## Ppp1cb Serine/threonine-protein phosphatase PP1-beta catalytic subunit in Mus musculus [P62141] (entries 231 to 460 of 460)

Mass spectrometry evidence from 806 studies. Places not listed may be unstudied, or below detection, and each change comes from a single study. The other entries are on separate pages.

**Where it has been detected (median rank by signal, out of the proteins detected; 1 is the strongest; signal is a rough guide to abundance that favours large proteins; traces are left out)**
calvaria — #1500 of 4600 (1 study)
back skin — #1400 of 3600 (1 study)
skin — #1200 of 2600 (4 studies, 590 to 1400)
cultured microglia — #1900 of 7000 (1 study)
forepaw — #1400 of 3500 (1 study)
Th2 cells — #2000 of 7200 (2 studies, 500 to 3400)
3T3-L1 adipocytes — #1300 of 3000 (1 study)
mini-oocytes — #1800 of 6000 (1 study)
immortalized macrophages — #1700 of 4900 (1 study)
dentate gyrus granule cell layer — #1400 of 3700 (1 study)
hepatoma cells — #2200 of 8600 (1 study)
Th17 cells — #1600 of 4600 (2 studies, 1200 to 2100)
Neuro-2a cells — #1700 of 5200 (4 studies, 540 to 2800)
T-cell blasts — #1500 of 4100 (1 study)
AML cells — #1800 of 5600 (1 study)
tail tendon — #1200 of 2300 (1 study)
sperm — #1600 of 4200 (3 studies, 98 to 1600)
prefrontal cortex — #1800 of 5600 (4 studies, 670 to 2700)
gonadal white adipocytes — #2100 of 7600 (1 study)
bone marrow-derived macrophages (Mus musculus with Mycobacterium avium) — #1100 of 2100 (1 study)
femur — #1500 of 3700 (2 studies, 810 to 2200)
liver — #1800 of 5200 (73 studies, middle half 1400 to 2200)
B cells — #1900 of 6000 (3 studies, 1100 to 4900)
Y1 cells — #1400 of 3400 (1 study)
colon absorptive progenitor cells — #1000 of 1600 (1 study)
preosteoclasts — #1800 of 5600 (1 study)
colon crypt stem cells — #1000 of 1600 (1 study)
somites — #2200 of 7500 (1 study)
Purkinje cells — #1300 of 2600 (1 study)
embryo — #1800 of 5400 (2 studies, 1100 to 2600)
peripheral nerve — #1400 of 2900 (1 study)
saliva — #1300 of 2700 (1 study)
morula — #1700 of 4300 (2 studies, 1300 to 2100)
muscle satellite cells — #1300 of 2700 (1 study)
MutuDC cells — #2100 of 6400 (1 study)
submandibular gland — #1600 of 3900 (1 study)
pulmonary artery smooth muscle cells — #1200 of 2200 (1 study)
cerebrospinal fluid — #1300 of 2500 (2 studies, 1200 to 1400)
reticulocytes — #1100 of 1900 (1 study)
peritoneal mast cells — #1800 of 4700 (1 study)
pancreatic beta cells — #1400 of 2700 (2 studies, 520 to 2200)
peritoneal exudate cells — #1800 of 4700 (1 study)
kidney (Mus musculus with Mouse kidney parvovirus) — #1200 of 2100 (1 study)
forearm bone — #2100 of 6400 (1 study)
forebrain — #1800 of 4700 (2 studies, 690 to 2900)
lung tumor-derived cells — #1100 of 1800 (1 study)
hippocampal CA pyramidal cell layer — #1600 of 3800 (1 study)
pre-B cells — #1500 of 3000 (2 studies, 1300 to 1700)
pelvis — #2100 of 6100 (1 study)
MPC3 cells — #1400 of 2500 (1 study)
kidney cortex — #1200 of 1700 (1 study)
bone marrow monocytes — #1800 of 4100 (1 study)
diaphragm — #2300 of 6100 (1 study)
naive CD8+ T cells — #2000 of 4700 (2 studies, 1100 to 2900)
activated T cells — #1400 of 2300 (1 study)
full-grown oocytes — #1900 of 3800 (2 studies, 1700 to 2000)
neural retina — #2400 of 6200 (2 studies, 2300 to 2500)
sublingual gland — #1900 of 3900 (1 study)
cultured hippocampal neurons — #2000 of 4400 (1 study)
B16 cells — #2300 of 5600 (1 study)
lens — #1700 of 3100 (2 studies, 1400 to 2100)
BV-2 cells — #2500 of 6200 (3 studies, 1500 to 3000)
Ba/F3 cells — #2200 of 4900 (3 studies, 1500 to 2700)
lymph node T cells — #2800 of 7000 (1 study)
Hoxb8-FL cells — #1700 of 2600 (1 study)
activated splenocytes — #2400 of 5000 (1 study)
cortical GFP-negative cells — #2200 of 3900 (2 studies, 1300 to 3000)
mast cells — #2800 of 6600 (1 study)
MH22a cells — #2800 of 6300 (1 study)
alveolar macrophages — #2200 of 4000 (1 study)
oocytes — #2400 of 4800 (2 studies, 2300 to 2600)
fetal liver HSPCs — #2200 of 3800 (1 study)
LLC cells — #2700 of 5500 (1 study)
osteoclasts — #2200 of 3400 (1 study)
lineage-negative bone marrow cells — #2400 of 4000 (1 study)
NSC-34 cells — #3100 of 6300 (1 study)
cortical astrocytes — #3100 of 6500 (1 study)
embryo head — #3400 of 7400 (1 study)
ML-1 cells — #3900 of 7000 (1 study)
colon epithelial cells — #3200 of 4700 (5 studies, 620 to 4700)
skin fibroblasts — #3500 of 5400 (1 study)
colon epithelium (Mus musculus with Citrobacter rodentium) — #3800 of 6300 (1 study)
B16-F10 cells — #4400 of 7400 (1 study)
N9 microglia — #4200 of 6300 (1 study)

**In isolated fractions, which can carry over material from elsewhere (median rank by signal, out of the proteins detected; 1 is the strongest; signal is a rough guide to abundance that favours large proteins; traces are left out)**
C2C12 cells, nucleus — #110 of 5800 (1 study)
E0771 LM2 cells, plasma membrane — #200 of 3300 (1 study)
MIN6 cells, extracellular vesicles — #140 of 1100 (1 study)
lung, nuclear extract — #410 of 7400 (1 study)
TKE2 cells, extracellular vesicles — #160 of 1200 (1 study)
brain microvessels, microvascular fragments — #490 of 9100 (1 study)
hippocampus, cytosol — #460 of 7800 (1 study)
small intestine, extracellular vesicles — #170 of 900 (1 study)
skeletal muscle, insoluble fraction — #240 of 1800 (1 study)
inferior colliculus, synaptosome-enriched P2 fraction — #390 of 4700 (1 study)
cortical neurons, axons — #190 of 1100 (1 study)
heart, membranes — #400 of 4900 (1 study)
C2C12 cells, cytoplasm — #490 of 6900 (1 study)
brain and spinal cord, myelin — #410 of 4400 (1 study)
GT1-7 cells, mitochondria — #370 of 3400 (1 study)
brain, pericentric heterochromatin — #340 of 2800 (1 study)
small intestinal epithelial cells, cytosol — #460 of 4900 (1 study)
cerebral cortex, cytosol — #590 of 8200 (1 study)
cultured cancer cell lines, extracellular vesicles — #250 of 1400 (1 study)
cortical neuron neurites, neurites — #460 of 4500 (1 study)
brain, nucleus — #390 of 3100 (1 study)
cerebellar neurons, axons — #240 of 1100 (1 study)
bone marrow, cytoplasm — #620 of 7300 (1 study)
bone marrow-derived macrophages, extracellular vesicles — #220 of 830 (1 study)
hippocampus, soluble fraction — #340 of 1500 (1 study)
frontal cortex, synaptosomes — #490 of 3000 (1 study)
small intestinal epithelial cells, membranes — #710 of 6400 (1 study)
heart left ventricle, soluble fraction — #550 of 3800 (1 study)
urinary bladder, integral membranes — #390 of 1800 (1 study)
skeletal muscle, myofibrillar fraction — #300 of 1100 (1 study)
cerebral cortex, synaptosomes — #840 of 8100 (1 study)
liver, nucleus — #500 of 2800 (1 study)
brain, synaptoneurosomes — #620 of 4300 (1 study)
kidney, nuclear extract — #820 of 7200 (1 study)
cortical neuron soma, soma — #750 of 5800 (1 study)
stem cells, chromatin — #660 of 4300 (1 study)
cortical neurons, membranes — #450 of 1900 (1 study)
embryonic stem cells, nucleus — #660 of 4200 (3 studies, 610 to 1100)
forebrain excitatory neurons, nucleus — #480 of 2100 (1 study)
skeletal muscle, soluble fraction — #570 of 3100 (1 study)
brain, extracellular vesicles — #560 of 2900 (2 studies, 450 to 670)
pachytene/diplotene/diakinesis spermatocytes, chromatin — #470 of 2000 (1 study)
brain, membranes — #640 of 3700 (2 studies, 510 to 770)
lung, integral membranes — #500 of 2200 (1 study)
striatum, synaptosomes — #960 of 7800 (1 study)
hippocampus, synaptosomes — #750 of 4800 (5 studies, 560 to 1400)
mesothelial cells, cytosol — #720 of 4200 (1 study)
striatum, synaptic membranes — #590 of 2700 (2 studies, 450 to 730)
prefrontal cortex, synaptic membranes — #650 of 3100 (1 study)
cancer-associated fibroblasts, culture medium — #690 of 3400 (1 study)
GT1-7 cells, light organelle pellet — #710 of 3500 (1 study)
bone marrow neutrophils, neutrophil extracellular traps — #820 of 4600 (1 study)
embryonic stem cells, chromatin — #790 of 4200 (3 studies, 500 to 920)
embryonic stem cells, nuclear extract — #710 of 3200 (2 studies, 570 to 840)
liver, pericentric heterochromatin — #590 of 2100 (1 study)
hippocampus, P2 membrane fraction — #690 of 2900 (1 study)
cortical cultures, culture medium (Mus musculus with Human alphaherpesvirus 1) — #690 of 2600 (1 study)
hippocampus, FACS-sorted mossy fiber synaptosomes — #670 of 2400 (1 study)
liver, nuclear extract — #1200 of 6500 (1 study)
iKras PDAC cells, OOPS organic phase — #780 of 2800 (1 study)
early differentiated embryonic stem cells, chromatin — #960 of 4200 (1 study)
hippocampus, synaptic membranes — #810 of 2900 (1 study)
bone marrow neutrophils, neutrophil extracellular traps (Mus musculus with SFTS virus) — #1000 of 4200 (1 study)
astrocytes, culture medium — #910 of 3400 (1 study)
embryonic stem cells, mitotic chromosomes — #880 of 3100 (1 study)
embryonic fibroblasts, membranes — #970 of 3700 (1 study)
cerebellum, synaptic membranes — #890 of 3000 (1 study)
epiblast stem cells, chromatin — #1000 of 4000 (1 study)
pluripotent stem cells, chromatin — #1200 of 5600 (1 study)
brain endothelial cells, extracellular vesicles — #1200 of 4900 (1 study)
T-cell blasts, exosomes — #990 of 3500 (1 study)
mesothelial cells, membranes — #1300 of 6000 (1 study)
bone marrow, membranes — #1600 of 8500 (1 study)
cerebral cortex, synaptoneurosomes — #1700 of 8600 (1 study)
gonadal white adipocytes, culture medium — #2000 of 6900 (1 study)

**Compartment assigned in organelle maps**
cytoplasm — liver
cytosol — RAW264.7 cells

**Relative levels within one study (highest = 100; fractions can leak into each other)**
mesangial cells 100, podocytes 62, glomerular endothelial cells 47
intestinal smooth muscle 100, intestinal villus 17, intestinal crypt (Paneth cell-enriched) 16
spleen 100, thymus 82, lung 80, kidney 34
blastocyst 100, morula 70, 8-cell embryo 63, 4-cell embryo 58, down to MII oocytes 42
brain 100, kidney 63, liver 57
heart 100, large intestine 78, stomach 78, brain 68, down to small intestine 14
fractions of 4T1 cells: large extracellular vesicles 100, blebbisomes 77, small extracellular vesicles 70, 2800 g pellet 33, down to motile vesicles 25

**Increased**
trametinib plus nintedanib (7 days) vs untreated — secreted proteins in concentrated culture supernatant of mouse 9091 pancreatic cancer cells — 1.7-fold (n=3)
blastocyst vs full-grown oocyte — blastocysts from C57BL/6J female x PWK/PhJ male mice, cultured in vitro from 8-cell embryos vs full-grown oocytes of C57BL/6J female mice — 3.2-fold (n=2)
unilateral ureteral obstruction vs sham operation — kidney of adult mice — 1.5-fold (n=5)
postnatal day 30 vs postnatal day 1, wild type — whole lenses of postnatal day 30 C57BL/6J mice vs whole lenses of postnatal day 1 C57BL/6J mice — 1.7-fold (n=3)
450 mOsm/l medium vs 350 mOsm/l control, both at 37 °C — quiescent primary lung fibroblasts from mice, grown to confluence in culture — 1.3-fold (n=2)

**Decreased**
high-fat diet vs normal chow diet — aorta arch of adult male Ldlr-/- mice — 1.6-fold (n=5)
angiotensin II infusion vs saline — aorta segments of adult male Apoe-/- mice — 2.3-fold (n=48)
angiotensin II infusion vs saline — aorta segments of adult male Ldlr-/- mice — 2-fold (n=48)
high-fat diet vs regular chow diet, 6 months — aorta of Ldlr-deficient mice — 2-fold (n=4)
LPS + IL-4 stimulation vs naive — primary B cells from mouse lymph nodes, activated in culture — 2.4-fold (n=3)
anti-IgM (40 h) vs naive — B cells purified from lymph nodes of adult C57BL/6 mice — 1.6-fold (n=3)
anti-IgM + anti-CD40 (40 h) vs naive — B cells purified from lymph nodes of adult C57BL/6 mice — 1.7-fold (n=3)
anti-IgM + anti-CD40 + IL-4 (40 h) vs naive — B cells purified from lymph nodes of adult C57BL/6 mice — 1.7-fold (n=3)
anti-IgM + IL-4 (40 h) vs naive — B cells purified from lymph nodes of adult C57BL/6 mice — 1.5-fold (n=3)
12 weeks high-fat diet vs chow diet, in wild type — brown adipose tissue of mice — 1.3-fold (n=4)
DSS colitis day 10 vs healthy — decellularized extracellular matrix of colon from mice — 2-fold (n=5)
wild-type C. rodentium-attached cells (6 dpi) vs uninfected — EpCAM+ colonic epithelial cells sorted from distal colon of C57BL/6 mice — 1.5-fold (n=3)
CRM12 C. rodentium-attached cells (6 dpi) vs uninfected — EpCAM+ colonic epithelial cells sorted from distal colon of C57BL/6 mice — 1.5-fold (n=3)
Dmxl1 and Dmxl2 double knockout vs control sgRNA — conditioned Opti-MEM medium (secretome) of doxycycline-induced Cas9 mouse embryonic fibroblasts — 2-fold (n=5)
4 weeks high-fat diet then 4 weeks chow vs 8 weeks regular chow — epididymal visceral white adipose tissue of mice — 1.5-fold (n=5)
Coxiella burnetii infection vs uninfected — extracellular vesicles from J774 mouse macrophage cultures — 1.9-fold
Apc/Smad4 intestinal cancer cachexia vs wild-type littermates, females — liver of C57BL/6N-background mice — 1.9-fold (n=2)
postnatal day 5 vs day 2 — oocytes isolated from mouse ovaries — 1.5-fold (n=6)
p300/CBP double knockout (day 5) vs wild type — tibialis anterior skeletal muscle of adult mice — 1.4-fold (n=3)
smooth muscle-specific LRP1 knockout vs wild type — superior mesenteric artery of 14-week-old mice — 2.2-fold (n=4)

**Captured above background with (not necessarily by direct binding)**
anti-MYT1L pull-down vs IgG control, in wild-type mice — immunoprecipitates from brain hemispheres of newborn (P0) mice — 2.6-fold (n=3)
anti-MYT1L pull-down vs IgG control, in heterozygous Myt1l mutant mice — immunoprecipitates from brain hemispheres of newborn (P0) mice — 3.6-fold (n=3)
anti-MYT1L pull-down vs IgG control, in homozygous Myt1l mutant mice — immunoprecipitates from brain hemispheres of newborn (P0) mice — 2.8-fold (n=3)
FLNc d18-21 pull-down vs FLNc d1-3 pull-down — pull-downs with recombinant human FLNc domains from lysates of differentiated mouse C2 myotubes — quantified only in FLNc d18-21 bait (n=5)
10 µM sterculic acid vs vehicle, both after 100 ng/mL LPS for 24 h — streptavidin pull-downs of biotin-tetrazine clicked proteins from mouse DC2.4 dendritic cells — 2.1-fold (n=3)
microcystin-LR beads vs empty beads, double knockout cells — microcystin-LR bead pull-downs from mouse embryonic fibroblasts — 12-fold (n=3)
hydroxylamine-treated vs no-hydroxylamine control, untreated cells — acyl-biotin exchange pull-downs from immortalized mouse bone marrow-derived macrophages — 3.1-fold (n=3)
hydroxylamine-treated vs no-hydroxylamine control, LPS-stimulated cells — acyl-biotin exchange pull-downs from immortalized mouse bone marrow-derived macrophages — 3.7-fold (n=3)
TRF2 ChIP vs IgG ChIP — ChIP pull-downs of crosslinked chromatin from mouse liver — quantified only in TRF2 ChIP (n=4)
anti-ARGLU1 pull-down vs IgG, both vehicle-treated — RIME antibody pull-downs from mouse Neuro-2a cells — 40-fold (n=2)
wild-type Cplx4 peptide pull-down vs SNARE-binding-deficient mutant Cplx4 peptide pull-down — Cplx4 peptide affinity purifications from detergent extracts of adult mouse retina — 2.4-fold (n=6, technical repeats)
R3 peptide pull-down vs A3 control peptide pull-down — pull-downs with biotinylated peptides from sciatic nerve axoplasm of mice — quantified only in R3 peptide (n=3)
anti-gamma-sarcoglycan IP vs non-specific IgG IP, in Sgcg-null muscle — immunoprecipitates from RIPA1-buffer extracts of sarcolemma-enriched membranes of mouse gastrocnemius muscle — quantified only in Sgcg-null anti-Sgcg (n=3)
APEX2 labeling vs APEX2-negative control — streptavidin pull-downs from striatum of adult mice with APEX2 expressed in dopaminergic neurons — 6-fold (n=4)
APEX2 labeling vs APEX2-negative control — streptavidin pull-downs from ventral midbrain of adult mice with APEX2 expressed in dopaminergic neurons — 5.3-fold (n=4)

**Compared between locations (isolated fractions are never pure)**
MoVes vs small EVs — extracellular vesicles from mouse 4T1 breast cancer cells — 2.5-fold lower (n=3)
MoVes vs large EVs — extracellular vesicles from mouse 4T1 breast cancer cells — 4.5-fold lower (n=3)
brain capillary fraction vs whole brain lysate — Mus musculus — 1.8-fold lower (n=4)
GFP-positive interneurons vs GFP-negative cells, both sham — Mus musculus — 2-fold higher (n=6)
dorsal spinal cord vs dorsal root ganglia — Mus musculus — 1.7-fold higher (n=6)
RFP-positive vs reporter-negative cells — FACS-sorted cells from mouse embryonic stem cell-derived gastruloids — 1.6-fold higher (n=3)
crypt region (Paneth cell-enriched) vs smooth muscle — laser-capture microdissected regions of mouse small intestine — 5.9-fold lower (n=3)
kidney vs brain — Mus musculus — 1.6-fold lower (n=2)
kidney vs liver, ZT4 — Mus musculus nuclear extract — 1.7-fold higher (n=3)
liver vs brain — Mus musculus — 1.8-fold lower (n=2)
lung vs kidney — Mus musculus — 2-fold higher (n=3)
lung vs liver — Mus musculus membranes — 9.3-fold higher (n=3)
lung vs liver, ZT7 — Mus musculus nuclear extract — 2.8-fold higher (n=3)
lung vs liver, ZT10 — Mus musculus nuclear extract — 2.5-fold higher (n=3)
mesangial cells vs endothelial cells — Mus musculus — 2.2-fold higher (n=5)
epithelial cell-enriched fraction vs whole jejunum tissue — Mus musculus — 1.5-fold lower (n=9)
TIS vs parental cell lysate — Mus musculus T-cell blasts — 2.3-fold higher (n=3)
exosomes vs parental cell lysate — Mus musculus T-cell blasts — 2.3-fold higher (n=3)
TIS vs parental cell lysate — Mus musculus T-cell blasts — 2.1-fold higher (n=3)
exosomes vs parental cell lysate — Mus musculus T-cell blasts — 3.2-fold higher (n=3)